## Proteome of mitochondria captured from mouse kidney tubule cells [1-196 of 1374]

Mitochondria in mouse kidney tubule cells carried a genetically encoded tag, which allowed them to be captured selectively from kidney tissue. The isolated mitochondria were chemically cross-linked, and a portion of each lysate was digested and measured for whole-proteome quantitation. Kidney tubules reabsorb filtered nutrients and ions, which demands a great deal of energy, so their mitochondria are abundant and highly active.

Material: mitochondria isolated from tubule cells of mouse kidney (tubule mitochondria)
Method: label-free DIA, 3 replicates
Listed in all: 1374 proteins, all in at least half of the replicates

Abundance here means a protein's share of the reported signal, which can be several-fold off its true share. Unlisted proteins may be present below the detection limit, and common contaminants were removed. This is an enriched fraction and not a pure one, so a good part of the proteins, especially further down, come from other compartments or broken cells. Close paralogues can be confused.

Rank	Gene	Name	Amount (ppm)
1	Atp5f1b	ATP synthase F(1) complex catalytic subunit beta, mitochondrial	57000
2	Atp5f1a	ATP synthase F(1) complex subunit alpha, mitochondrial	45000
3	Mdh2	Malate dehydrogenase, mitochondrial	32000
4	Aco2	Aconitate hydratase, mitochondrial	17000
5	Sdha	Succinate dehydrogenase [ubiquinone] flavoprotein subunit, mitochondrial	16000
6	Etfb	Electron transfer flavoprotein subunit beta	14000
7	Atp5po	ATP synthase peripheral stalk subunit OSCP, mitochondrial	14000
8	Aldh6a1	Methylmalonate-semialdehyde/malonate-semialdehyde dehydrogenase [acylating], mitochondrial	13000
9	Acadm	Medium-chain specific acyl-CoA dehydrogenase, mitochondrial	12000
10	Got2	Aspartate aminotransferase, mitochondrial	12000
11	Idh2	Isocitrate dehydrogenase [NADP], mitochondrial	12000
12	Uqcrc2	Cytochrome b-c1 complex subunit 2, mitochondrial	11000
13	Hspd1	60 kDa heat shock protein, mitochondrial	11000
14	Etfa	Electron transfer flavoprotein subunit alpha, mitochondrial	11000
15	Aldh2	Aldehyde dehydrogenase, mitochondrial	10000
16	Glud1	Glutamate dehydrogenase 1, mitochondrial	10000
17	Uqcrc1	Cytochrome b-c1 complex subunit 1, mitochondrial	9600
18	Hadha	Trifunctional enzyme subunit alpha, mitochondrial	9400
19	Acsm2	Acyl-coenzyme A synthetase ACSM2, mitochondrial	9100
20	Cox5a	Cytochrome c oxidase subunit 5A, mitochondrial	9100
21	Pc	Pyruvate carboxylase, mitochondrial	8200
22	Cox4i1	Cytochrome c oxidase subunit 4 isoform 1, mitochondrial	8100
23	Ogdh	2-oxoglutarate dehydrogenase complex component E1	7900
24	Cs	Citrate synthase, mitochondrial	7900
25	Ndufs1	NADH-ubiquinone oxidoreductase 75 kDa subunit, mitochondrial	7700
26	Pdhb	Pyruvate dehydrogenase E1 component subunit beta, mitochondrial	7300
27	Oxct1	Succinyl-CoA:3-ketoacid coenzyme A transferase 1, mitochondrial	7200
28	Vdac1	Non-selective voltage-gated ion channel VDAC1	7200
29	Sardh	Sarcosine dehydrogenase, mitochondrial	7100
30	Atp5mf	ATP synthase F(0) complex subunit f, mitochondrial	6600
31	Acat1	Acetyl-CoA acetyltransferase, mitochondrial	6600
32	Cox6b1	Cytochrome c oxidase subunit 6B1	6500
33	Hspa9	Stress-70 protein, mitochondrial	6500
34	Atp5f1c	ATP synthase F(1) complex subunit gamma, mitochondrial	6400
35	Bdh1	D-beta-hydroxybutyrate dehydrogenase, mitochondrial	6400
36	Atp5pd	ATP synthase peripheral stalk subunit d, mitochondrial	6300
37	Sdhb	Succinate dehydrogenase [ubiquinone] iron-sulfur subunit, mitochondrial	6100
38	Ndufa10	NADH dehydrogenase [ubiquinone] 1 alpha subcomplex subunit 10, mitochondrial	6100
39	Aadat	Kynurenine/alpha-aminoadipate aminotransferase, mitochondrial	6100
40	Slc25a3	Solute carrier family 25 member 3	6100
41	Prdx5	Peroxiredoxin-5, mitochondrial	6000
42	Acaa2	3-ketoacyl-CoA thiolase, mitochondrial	5600
43	Atp1a1	Sodium/potassium-transporting ATPase subunit alpha-1	5600
44	Hspe1	10 kDa heat shock protein, mitochondrial	5500
45	Cox5b	Cytochrome c oxidase subunit 5B, mitochondrial	5200
46	Ehhadh	Peroxisomal bifunctional enzyme	5100
47	Ndufs3	NADH dehydrogenase [ubiquinone] iron-sulfur protein 3, mitochondrial	5000
48	Hadhb	Trifunctional enzyme subunit beta, mitochondrial	5000
49	Mtco2	Cytochrome c oxidase subunit 2	4900
50	Pdha1	Pyruvate dehydrogenase E1 component subunit alpha, somatic form, mitochondrial	4900
51	Pcca	Propionyl-CoA carboxylase alpha chain, mitochondrial	4900
52	Cyc1	Cytochrome c1, heme protein, mitochondrial	4900
53	Tufm	Elongation factor Tu, mitochondrial	4900
54	Ndufa9	NADH dehydrogenase [ubiquinone] 1 alpha subcomplex subunit 9, mitochondrial	4700
55	Ndufa4	Cytochrome c oxidase subunit NDUFA4	4600
56	Ndufv1	NADH dehydrogenase [ubiquinone] flavoprotein 1, mitochondrial	4600
57	Cat	Catalase	4500
58	Aldh4a1	Delta-1-pyrroline-5-carboxylate dehydrogenase, mitochondrial	4400
59	Pccb	Propionyl-CoA carboxylase beta chain, mitochondrial	4200
60	Immt	MICOS complex subunit Mic60	4200
61	Dlat	Dihydrolipoyllysine-residue acetyltransferase component of pyruvate dehydrogenase complex, mitochondrial	4000
62	Uqcrfs1	Cytochrome b-c1 complex subunit Rieske, mitochondrial	3900
63	Ivd	Isovaleryl-CoA dehydrogenase, mitochondrial	3900
64	Abat	4-aminobutyrate aminotransferase, mitochondrial	3800
65	Ndufs2	NADH dehydrogenase [ubiquinone] iron-sulfur protein 2, mitochondrial	3800
66	Acadvl	Very long-chain specific acyl-CoA dehydrogenase, mitochondrial	3600
67	Hsd17b10	3-hydroxyacyl-CoA dehydrogenase type-2	3500
68	Ndufv2	NADH dehydrogenase [ubiquinone] flavoprotein 2, mitochondrial	3500
69	Sucla2	Succinate--CoA ligase [ADP-forming] subunit beta, mitochondrial	3400
70	Idh3a	Isocitrate dehydrogenase [NAD] subunit alpha, mitochondrial	3400
71	Acadl	Long-chain specific acyl-CoA dehydrogenase, mitochondrial	3400
72	Echs1	Enoyl-CoA hydratase, mitochondrial	3400
73	Acads	Short-chain specific acyl-CoA dehydrogenase, mitochondrial	3400
74	Acss1	Acetyl-coenzyme A synthetase 2-like, mitochondrial	3300
75	Fh	Fumarate hydratase, mitochondrial	3300
76	Actb/Actg1	Actin, cytoplasmic 1	3300
77	Suclg2	Succinate--CoA ligase [GDP-forming] subunit beta, mitochondrial	3200
78	Mccc1	Methylcrotonoyl-CoA carboxylase subunit alpha, mitochondrial	3200
79	Acsm1	Acyl-coenzyme A synthetase ACSM1, mitochondrial	3100
80	Decr1	2,4-dienoyl-CoA reductase [(3E)-enoyl-CoA-producing], mitochondrial	3100
81	Psap	Prosaposin	3100
82	Etfdh	Electron transfer flavoprotein-ubiquinone oxidoreductase, mitochondrial	3000
83	Cox7a2	Cytochrome c oxidase subunit 7A2, mitochondrial	3000
84	Dld	Dihydrolipoyl dehydrogenase, mitochondrial	2900
85	Phb1	Prohibitin 1	2900
86	Oat	Ornithine aminotransferase, mitochondrial	2800
87	Hibadh	3-hydroxyisobutyrate dehydrogenase, mitochondrial	2800
88	Bcat2	Branched-chain-amino-acid aminotransferase, mitochondrial	2700
89	Pdia3	Protein disulfide-isomerase A3	2700
90	Chdh	Choline dehydrogenase, mitochondrial	2700
91	Mccc2	Methylcrotonoyl-CoA carboxylase beta chain, mitochondrial	2700
92	Atp1b1	Sodium/potassium-transporting ATPase subunit beta-1	2600
93	Kyat3	Kynurenine--oxoglutarate transaminase 3	2600
94	Ndufb10	NADH dehydrogenase [ubiquinone] 1 beta subcomplex subunit 10	2500
95	Ndufa13	NADH dehydrogenase [ubiquinone] 1 alpha subcomplex subunit 13	2500
96	Slc27a2	Long-chain fatty acid transport protein 2	2500
97	Ctsd	Cathepsin D	2400
98	Lrpprc	Leucine-rich PPR motif-containing protein, mitochondrial	2400
99	Slc25a5	ADP/ATP translocase 2	2400
100	Bphl	Serine hydrolase BPHL	2400
101	Ctsb	Cathepsin B	2400
102	Suclg1	Succinate--CoA ligase [ADP/GDP-forming] subunit alpha, mitochondrial	2300
103	Uqcrb	Cytochrome b-c1 complex subunit 7	2300
104	Vdac3	Non-selective voltage-gated ion channel VDAC3	2200
105	Trap1	Heat shock protein 75 kDa, mitochondrial	2200
106	Hspa5	Endoplasmic reticulum chaperone BiP	2200
107	Aass	Alpha-aminoadipic semialdehyde synthase, mitochondrial	2200
108	Gatm	Glycine amidinotransferase, mitochondrial	2100
109	Ak3	GTP:AMP phosphotransferase AK3, mitochondrial	2100
110	Ndufs8	NADH dehydrogenase [ubiquinone] iron-sulfur protein 8, mitochondrial	2100
111	Gcdh	Glutaryl-CoA dehydrogenase, mitochondrial	2000
112	Aifm1	Apoptosis-inducing factor 1, mitochondrial	2000
113	Lonp1	Lon protease homolog, mitochondrial	2000
114	Ndufa12	NADH dehydrogenase [ubiquinone] 1 alpha subcomplex subunit 12	2000
115	Mpc2	Mitochondrial pyruvate carrier 2	2000
116	Mep1a	Meprin A subunit alpha	2000
117	Idh3b	Isocitrate dehydrogenase [NAD] subunit, mitochondrial	2000
118	Glyat	Glycine N-acyltransferase	1900
119	Sod2	Superoxide dismutase [Mn], mitochondrial	1900
120	Phb2	Prohibitin-2	1900
121	Ldhd	Probable D-lactate dehydrogenase, mitochondrial	1800
122	Vwa8	von Willebrand factor A domain-containing protein 8	1800
123	Ndufb4	NADH dehydrogenase [ubiquinone] 1 beta subcomplex subunit 4	1800
124	Sqor	Sulfide:quinone oxidoreductase, mitochondrial	1800
125	Hadh	Hydroxyacyl-coenzyme A dehydrogenase, mitochondrial	1700
126	P4hb	Protein disulfide-isomerase	1700
127	Sfxn1	Sideroflexin-1	1700
128	Aldh7a1	Alpha-aminoadipic semialdehyde dehydrogenase	1700
129	Ndufa7	NADH dehydrogenase [ubiquinone] 1 alpha subcomplex subunit 7	1700
130	Idh3g	Isocitrate dehydrogenase [NAD] subunit gamma 1, mitochondrial	1700
131	Ndufs7	NADH dehydrogenase [ubiquinone] iron-sulfur protein 7, mitochondrial	1700
132	Gpx1	Glutathione peroxidase 1	1600
133	Vdac2	Non-selective voltage-gated ion channel VDAC2	1600
134	Uqcrh	Cytochrome b-c1 complex subunit 6, mitochondrial	1600
135	H4c1	Histone H4	1600
136	Atp5f1d	ATP synthase F(1) complex subunit delta, mitochondrial	1600
137	Prdx3	Thioredoxin-dependent peroxide reductase, mitochondrial	1500
138	Dmgdh	Dimethylglycine dehydrogenase, mitochondrial	1500
139	Shmt2	Serine hydroxymethyltransferase, mitochondrial	1500
140	Cubn	Cubilin	1400
141	Dbt	Lipoamide acyltransferase component of branched-chain alpha-keto acid dehydrogenase complex, mitochondrial	1400
142	Eci1	Enoyl-CoA delta isomerase 1, mitochondrial	1400
143	Ppa2	Inorganic pyrophosphatase 2, mitochondrial	1400
144	Dlst	Dihydrolipoyllysine-residue succinyltransferase component of 2-oxoglutarate dehydrogenase complex, mitochondrial	1400
145	Atp5pb	ATP synthase peripheral stalk subunit b, mitochondrial	1400
146	Calr	Calreticulin	1400
147	Ugt1a2	UDP-glucuronosyltransferase 1-2	1400
148	Ndufb6	NADH dehydrogenase [ubiquinone] 1 beta subcomplex subunit 6	1300
149	Mmut	Methylmalonyl-CoA mutase, mitochondrial	1300
150	Slc25a12	Electrogenic aspartate/glutamate antiporter SLC25A12, mitochondrial	1300
151	Acadsb	Short/branched chain specific acyl-CoA dehydrogenase, mitochondrial	1300
152	Aldh1b1	Aldehyde dehydrogenase X, mitochondrial	1300
153	Acta2	Actin, aortic smooth muscle	1300
154	Cpt1a	Carnitine O-palmitoyltransferase 1, liver isoform	1300
155	Anpep	Aminopeptidase N	1300
156	Samm50	Sorting and assembly machinery component 50 homolog	1300
157	Keg1	Glycine N-acyltransferase-like protein Keg1	1300
158	Mep1b	Meprin A subunit beta	1200
159	Echdc2	Enoyl-CoA hydratase domain-containing protein 2, mitochondrial	1200
160	Ckmt1	Creatine kinase U-type, mitochondrial	1200
161	Hao2	2-Hydroxyacid oxidase 2	1200
162	Cryzl2	Quinone oxidoreductase-like protein 2	1200
163	Gatd3	Glutamine amidotransferase-like class 1 domain-containing protein 3, mitochondrial	1200
164	Sptbn1	Spectrin beta chain, non-erythrocytic 1	1200
165	Hsp90b1	Endoplasmin	1200
166	Cpt2	Carnitine O-palmitoyltransferase 2, mitochondrial	1100
167	Atp5me	ATP synthase F(0) complex subunit e, mitochondrial	1100
168	Sptan1	Spectrin alpha chain, non-erythrocytic 1	1100
169	Acad8	Isobutyryl-CoA dehydrogenase, mitochondrial	1100
170	Ugt1a7	UDP-glucuronosyltransferase 1A7	1100
171	Acox1	Peroxisomal acyl-coenzyme A oxidase 1	1100
172	Aldh9a1	4-trimethylaminobutyraldehyde dehydrogenase	1100
173	Ndufb5	NADH dehydrogenase [ubiquinone] 1 beta subcomplex subunit 5, mitochondrial	1100
174	Mpc1	Mitochondrial pyruvate carrier 1	1100
175	Hint2	Adenosine 5'-monophosphoramidase HINT2	1100
176	Acad9	Complex I assembly factor ACAD9, mitochondrial	1000
177	Prodh	Proline dehydrogenase 1, mitochondrial	1000
178	Nudt19	Acyl-coenzyme A diphosphatase NUDT19	1000
179	Ndufb7	NADH dehydrogenase [ubiquinone] 1 beta subcomplex subunit 7	1000
180	Ggt1	Glutathione hydrolase 1 proenzyme	1000
181	Adhfe1	Hydroxyacid-oxoacid transhydrogenase, mitochondrial	1000
182	Isoc2a	Isochorismatase domain-containing protein 2A	1000
183	Acsm5	Acyl-coenzyme A synthetase ACSM5, mitochondrial	1000
184	Rida	2-iminobutanoate/2-iminopropanoate deaminase	1000
185	Lyz2	Lysozyme C-2	1000
186	Dglucy	D-glutamate cyclase, mitochondrial	1000
187	Ndufb9	NADH dehydrogenase [ubiquinone] 1 beta subcomplex subunit 9	990
188	Hk1	Hexokinase-1	970
189	Gpd2	Glycerol-3-phosphate dehydrogenase, mitochondrial	970
190	Nipsnap2	Protein NipSnap homolog 2	960
191	Mtatp8	ATP synthase F(0) complex subunit 8	950
192	Acot9	Acyl-coenzyme A thioesterase 9, mitochondrial	940
193	Hibch	3-hydroxyisobutyryl-CoA hydrolase, mitochondrial	920
194	Ndufs5	NADH dehydrogenase [ubiquinone] iron-sulfur protein 5	920
195	Ndufa11	NADH dehydrogenase [ubiquinone] 1 alpha subcomplex subunit 11	920
196	Ethe1	Persulfide dioxygenase ETHE1, mitochondrial	920

ATP synthase subunits, TCA cycle enzymes such as malate dehydrogenase and aconitase, electron transfer flavoprotein and fatty acid oxidation enzymes rank highest, as expected for oxidatively active tubule mitochondria. Values are each protein's share of total measured intensity, not absolute amounts. Some non-mitochondrial proteins typical of proximal tubule cells also co-purify, including Na+/K+-ATPase and the peroxisomal enzyme Ehhadh, so the isolate is enriched rather than pure.